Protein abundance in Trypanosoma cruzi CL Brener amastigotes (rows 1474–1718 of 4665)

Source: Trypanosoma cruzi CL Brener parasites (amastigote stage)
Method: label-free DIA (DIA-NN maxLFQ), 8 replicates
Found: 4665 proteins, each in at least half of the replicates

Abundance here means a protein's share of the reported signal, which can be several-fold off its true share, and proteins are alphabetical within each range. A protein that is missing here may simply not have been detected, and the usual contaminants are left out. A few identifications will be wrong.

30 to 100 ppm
Tc00.1047053462545.9 Dispersed gene family protein 1 (DGF-1), putative
Tc00.1047053503479.40 Flagellar attachment zone protein 1 conserved domain-containing protein
Tc00.1047053503479.70 Uncharacterized protein
Tc00.1047053503529.20 Translation initiation factor beta propellor-like domain-containing protein
Tc00.1047053503603.20 Uncharacterized protein
Tc00.1047053503635.80 Uncharacterized protein
Tc00.1047053503683.20 Uncharacterized protein
Tc00.1047053503781.90 Universal minicircle sequence binding protein (UMSBP), putative
Tc00.1047053503873.10 NADH-cytochrome b5 reductase
Tc00.1047053503891.70 Ribonuclease
Tc00.1047053503893.100 Stress-response A/B barrel domain-containing protein
Tc00.1047053503899.40 ISWI complex protein
Tc00.1047053503899.80 Uncharacterized protein
Tc00.1047053503905.30 Srp40 C-terminal domain-containing protein
Tc00.1047053503917.35 B9 domain-containing protein 2
Tc00.1047053503925.70 Uncharacterized protein
Tc00.1047053503987.4 Ras-related protein rab-2a, putative
Tc00.1047053503999.20 Kinesin-like protein
Tc00.1047053504033.180 Tetratricopeptide repeat protein 21B
Tc00.1047053504057.104 Phosphatidylinositol-4-phosphate 5-kinase alpha, putative
Tc00.1047053504057.110 Ribosomal RNA processing protein 6, putative
Tc00.1047053504071.100 N-acetyltransferase B complex (NatB) non catalytic subunit
Tc00.1047053504071.50 Spliceosome-associated protein, putative
Tc00.1047053504075.10 RNA uridylyltransferase
Tc00.1047053504079.10 Branchpoint-bridging protein
Tc00.1047053504087.20 Uncharacterized protein
Tc00.1047053504105.130 Calcium channel protein, putative
Tc00.1047053504147.10 Uncharacterized protein
Tc00.1047053504147.160 ADP-ribosylation factor-like protein, putative
Tc00.1047053504147.260 SET domain-containing protein
Tc00.1047053504147.30 Uncharacterized protein
Tc00.1047053504147.330 Nucleoporin
Tc00.1047053504147.80 Mitochondrial intermediate peptidase, putative
Tc00.1047053504149.124 Uncharacterized protein
Tc00.1047053504149.160 Phosphoinositide phospholipase C
Tc00.1047053504153.240 EF-hand domain-containing protein
Tc00.1047053504159.70 Haloacid dehalogenase-like hydrolase
Tc00.1047053504255.50 Elongin-C
Tc00.1047053504741.180 Thioredoxin domain-containing protein
Tc00.1047053504883.40 Uncharacterized protein
Tc00.1047053505843.40 Ubiquitin-like modifier-activating enzyme 5
Tc00.1047053505939.89 5'-3' exonuclease XRNA, putative
Tc00.1047053505945.10 ATP-dependent DNA helicase
Tc00.1047053506165.10 Zinc finger, MYND-type containing 10
Tc00.1047053506189.10 Nucleolar protein, putative
Tc00.1047053506223.40 PSP1 C-terminal domain-containing protein
Tc00.1047053506229.30 Uncharacterized protein
Tc00.1047053506247.130 EF-hand domain-containing protein
Tc00.1047053506247.200 Beta-adaptin, putative
Tc00.1047053506247.340 Spindle assembly abnormal protein 6 N-terminal domain-containing protein
Tc00.1047053506249.20 Protein transport protein SEC23
Tc00.1047053506301.60 Uncharacterized protein
Tc00.1047053506321.310 ribose-phosphate diphosphokinase
Tc00.1047053506341.20 Uncharacterized protein
Tc00.1047053506351.20 Uncharacterized protein
Tc00.1047053506355.160 RanBD1 domain-containing protein
Tc00.1047053506375.90 Uncharacterized protein
Tc00.1047053506389.50 Uncharacterized protein
Tc00.1047053506405.120 H(+)-transporting two-sector ATPase
Tc00.1047053506407.70 Uncharacterized protein
Tc00.1047053506413.89 Trans-sialidase, putative
Tc00.1047053506435.430 carnosine N-methyltransferase
Tc00.1047053506485.80 Oxidoreductase, putative
Tc00.1047053506503.50 Uncharacterized protein
Tc00.1047053506525.20 Protein transport protein sec13, putative
Tc00.1047053506563.200 Calpain cysteine peptidase, putative
Tc00.1047053506581.14 peptidylprolyl isomerase
Tc00.1047053506625.200 Ribosomal RNA processing protein 40, putative
Tc00.1047053506629.70 cysteine desulfurase
Tc00.1047053506635.120 Kinesin-like protein
Tc00.1047053506649.70 fructose-bisphosphatase
Tc00.1047053506657.70 RNA uridylyltransferase
Tc00.1047053506701.20 Bacterial surface antigen (D15) domain-containing protein
Tc00.1047053506753.170 Ubiquinone biosynthesis protein COQ4 homolog 2, mitochondrial
Tc00.1047053506755.250 Mitochondrial import inner membrane translocase subunit TIM22
Tc00.1047053506789.140 Phosphatidylinositol 4-phosphate 5-kinase
Tc00.1047053506789.210 Paraflagellar rod protein, putative
Tc00.1047053506795.29 Mitochondrial import inner membrane translocase subunit TIM50
Tc00.1047053506821.100 Mitochondrial RNA binding complex 1 subunit
Tc00.1047053506825.150 Uncharacterized protein
Tc00.1047053506825.210 Damage-control phosphatase ARMT1-like metal-binding domain-containing protein
Tc00.1047053506825.90 C2 domain-containing protein
Tc00.1047053506855.160 Uncharacterized protein
Tc00.1047053506883.30 GTP-binding protein, putative
Tc00.1047053506931.70 EF-hand domain-containing protein
Tc00.1047053506933.24 Uncharacterized protein
Tc00.1047053506957.110 SNF-7-like protein, putative
Tc00.1047053507019.120 4-oxalocrotonate decarboxylase
Tc00.1047053507053.100 Ubiquitin carboxyl-terminal hydrolase
Tc00.1047053507077.50 Double-stranded DNA-binding domain containing protein
Tc00.1047053507081.50 Protein phosphatase
Tc00.1047053507165.50 cysteine synthase
Tc00.1047053507209.10 Sm protein B
Tc00.1047053507275.20 Uncharacterized protein
Tc00.1047053507275.24 Ubiquitin-fold modifier 1
Tc00.1047053507445.50 Myosin heavy chain, putative
Tc00.1047053507517.50 Uncharacterized protein
Tc00.1047053507541.20 Uncharacterized protein
Tc00.1047053507541.40 non-specific serine/threonine protein kinase
Tc00.1047053507587.24 Dispersed gene family protein 1 (DGF-1), putative
Tc00.1047053507601.70 Dihydrolipoamide acetyltransferase component of pyruvate dehydrogenase complex
Tc00.1047053507623.30 Uncharacterized protein
Tc00.1047053507681.100 ATP-binding cassette protein, putative
Tc00.1047053507709.90 Delta(24(24(1)))-sterol reductase
Tc00.1047053507711.10 Intraflagellar transport protein 57/55
Tc00.1047053507739.20 Mitochondrial ATP-dependent zinc metallopeptidase, putative
Tc00.1047053507771.90 Nuclear pore complex protein
Tc00.1047053507801.160 Uncharacterized protein
Tc00.1047053507883.100 Malate dehydrogenase
Tc00.1047053507907.50 Kinesin
Tc00.1047053507941.60 Uncharacterized protein
Tc00.1047053507951.150 Guanine deaminase
Tc00.1047053507993.80 Protein kinase, putative
Tc00.1047053508153.100 Acyltransferase, putative
Tc00.1047053508153.1100 MP99, putative
Tc00.1047053508153.180 aspartyl aminopeptidase
Tc00.1047053508153.610 Uncharacterized protein
Tc00.1047053508169.60 Dolichol-phosphate mannosyltransferase subunit 1
Tc00.1047053508207.180 Eukaryotic translation initiation factor 4E type 6
Tc00.1047053508207.240 C-1-tetrahydrofolate synthase, cytoplasmic, putative
Tc00.1047053508209.30 Transmembrane protein
Tc00.1047053508241.100 Uncharacterized protein
Tc00.1047053508307.170 Ribosome assembly factor mrt4
Tc00.1047053508409.30 Plastid-encoded RNA polymerase subunit alpha
Tc00.1047053508409.40 Intraflagellar transport protein B2
Tc00.1047053508445.40 Survival motor neuron Tudor domain-containing protein
Tc00.1047053508543.129 Nucleoplasmin-like domain-containing protein
Tc00.1047053508547.170 Leucine-rich repeat-containing protein 51
Tc00.1047053508547.50 MaoC-like dehydratase, putative
Tc00.1047053508637.110 Cytosolic Fe-S cluster assembly factor NUBP1 homolog
Tc00.1047053508693.150 Uncharacterized protein
Tc00.1047053508693.180 Ankyrin, putative
Tc00.1047053508699.10 DNA topoisomerase 2
Tc00.1047053508723.24 J domain-containing protein
Tc00.1047053508741.140 Probable imidazolonepropionase
Tc00.1047053508741.340 UDP-GlcNAc:polypeptide N-acetylglucosaminyltransferase
Tc00.1047053508815.160 ER lumen protein-retaining receptor
Tc00.1047053508831.120 Glucosamine 6-phosphate N-acetyltransferase
Tc00.1047053508831.140 Surface antigen 2 (CA-2), putative
Tc00.1047053508851.50 Uncharacterized protein
Tc00.1047053508879.80 RRM domain-containing protein
Tc00.1047053508881.90 Thioredoxin domain-containing protein
Tc00.1047053508895.30 Sarcoplasmic reticulum glycoprotein, putative
Tc00.1047053508899.40 RING-type domain-containing protein
Tc00.1047053508965.94 Zinc finger LSD1-type domain-containing protein
Tc00.1047053508971.40 Acetylornithine deacetylase-like, putative
Tc00.1047053508993.10 CTP synthase
Tc00.1047053509003.10 Nucleosome assembly protein
Tc00.1047053509059.50 pyridoxal kinase
Tc00.1047053509069.20 ATP binding protein-like protein, putative
Tc00.1047053509105.130 ATP-binding cassette protein, putative
Tc00.1047053509125.20 ATP-dependent Clp protease subunit, heat shock protein 78, putative
Tc00.1047053509163.80 Glycine cleavage system P protein
Tc00.1047053509167.160 Uncharacterized protein
Tc00.1047053509167.180 Kinesin, putative
Tc00.1047053509177.30 RNA cytidine acetyltransferase
Tc00.1047053509207.150 Kinesin, putative
Tc00.1047053509207.70 Dynamin N-terminal domain-containing protein
Tc00.1047053509295.80 Retrotransposon hot spot (RHS) protein, putative
Tc00.1047053509379.10 Dihydrolipoamide dehydrogenase, putative
Tc00.1047053509395.40 C3H1-type domain-containing protein
Tc00.1047053509461.90 Inositol 1,4,5-trisphosphate receptor
Tc00.1047053509471.10 Leucine zipper transcription factor-like protein 1
Tc00.1047053509499.10 Peptidyl-prolyl cis-trans isomerase
Tc00.1047053509551.80 BART domain-containing protein
Tc00.1047053509561.80 Plectin-like protein, putative
Tc00.1047053509599.180 Uncharacterized protein
Tc00.1047053509643.80 DNA mismatch repair protein MSH2, putative
Tc00.1047053509649.50 Uncharacterized protein
Tc00.1047053509671.110 Uncharacterized protein
Tc00.1047053509679.9 leucine--tRNA ligase
Tc00.1047053509693.100 2-aminoethylphosphonate:pyruvateaminotransferase-like protein, putative
Tc00.1047053509729.10 Uncharacterized protein
Tc00.1047053509747.110 Bromo domain-containing protein
Tc00.1047053509775.30 Uncharacterized protein
Tc00.1047053509827.20 Uncharacterized protein
Tc00.1047053509831.33 Uncharacterized protein
Tc00.1047053509835.20 Translation initiation factor eIF2B subunit delta
Tc00.1047053509885.40 Succinate dehydrogenase subunit
Tc00.1047053509937.39 Mitochondrial import inner membrane translocase subunit TIM50
Tc00.1047053509963.40 Dispersed gene family protein 1 (DGF-1), putative
Tc00.1047053509995.20 Uncharacterized protein
Tc00.1047053509997.20 Tryparedoxin, putative
Tc00.1047053510125.10 Pumilio/PUF RNA binding protein 6, putative
Tc00.1047053510131.30 Uncharacterized protein
Tc00.1047053510171.10 Trans-sialidase, putative
Tc00.1047053510187.234 Tyrosine specific protein phosphatase, putative
Tc00.1047053510301.80 N-acetyltransferase subunit Nat1, putative
Tc00.1047053510315.10 Inosine-adenosine-guanosine-nucleoside hydrolase, putative
Tc00.1047053510339.54 Uncharacterized protein
Tc00.1047053510443.40 Uncharacterized protein
Tc00.1047053510595.20 Smr domain-containing protein
Tc00.1047053510603.160 Aminoglycoside phosphotransferase domain-containing protein
Tc00.1047053510603.80 Protein tyrosine phosphatase PRL-1
Tc00.1047053510655.90 Importin 1
Tc00.1047053510719.10 Vacuolar protein sorting-associated protein-like, putative
Tc00.1047053510719.310 Tetratricopeptide SHNi-TPR domain-containing protein
Tc00.1047053510725.99 Chaperonin HSP60 mitochondrial, putative
Tc00.1047053510729.20 BRCT domain-containing protein
Tc00.1047053510741.50 Uncharacterized protein
Tc00.1047053510743.100 Chaperone DnaJ protein, putative
Tc00.1047053510749.10 Fumarylacetoacetase-like C-terminal domain-containing protein
Tc00.1047053510761.60 non-specific serine/threonine protein kinase
Tc00.1047053510761.73 Dynein light chain roadblock
Tc00.1047053510767.60 UBX domain-containing protein
Tc00.1047053510769.130 Kinesin, putative
Tc00.1047053510797.30 EF-hand domain-containing family member C2
Tc00.1047053510817.60 Lysine decarboxylase-like protein
Tc00.1047053510911.30 Ras-related rab-4, putative
Tc00.1047053510947.30 Uncharacterized protein
Tc00.1047053511025.10 Cytoplasmic dynein 2 light intermediate chain 1
Tc00.1047053511037.40 PSP1 C-terminal domain-containing protein
Tc00.1047053511067.14 BolA-like protein
Tc00.1047053511215.70 Kinesin, putative
Tc00.1047053511237.100 Ribosome production factor 2 homolog
Tc00.1047053511277.170 ATP-dependent zinc metallopeptidase, putative
Tc00.1047053511277.270 C-CAP/cofactor C-like domain-containing protein
Tc00.1047053511303.50 Uncharacterized protein
Tc00.1047053511321.10 FG-GAP repeat protein, putative
Tc00.1047053511321.26 t-SNARE coiled-coil homology domain-containing protein
Tc00.1047053511395.30 Serine/threonine-protein phosphatase 2A activator
Tc00.1047053511439.80 Symplekin C-terminal domain-containing protein
Tc00.1047053511459.50 Uncharacterized protein
Tc00.1047053511519.9 Uncharacterized protein
Tc00.1047053511555.60 E3 ubiquitin-protein ligase
Tc00.1047053511627.100 RNA polymerase II-associated protein 3
Tc00.1047053511643.20 Dihydroorotate dehydrogenase (fumarate)
Tc00.1047053511649.70 Structural maintenance of chromosomes protein
Tc00.1047053511661.90 Ribose-phosphate pyrophosphokinase, putative
Tc00.1047053511693.10 Uncharacterized protein
Tc00.1047053511717.90 mannose-6-phosphate isomerase
Tc00.1047053511725.160 HECT-type E3 ubiquitin transferase
Tc00.1047053511725.180 Dynein, putative
Tc00.1047053511731.60 glutamate--tRNA ligase
Tc00.1047053511741.40 RNA-binding protein, putative
Tc00.1047053511803.60 Uncharacterized protein
Tc00.1047053511809.60 Nucleoporin
Tc00.1047053511817.250 Uncharacterized protein
Tc00.1047053511817.40 NADH-cytochrome b5 reductase
Tc00.1047053511827.30 Uncharacterized protein
Tc00.1047053511827.60 poly(A)-specific ribonuclease
Tc00.1047053511865.60 Fe2OG dioxygenase domain-containing protein
Tc00.1047053511865.80 Uncharacterized protein
Tc00.1047053511867.190 Tubulin gamma chain
Tc00.1047053511925.60 Uncharacterized protein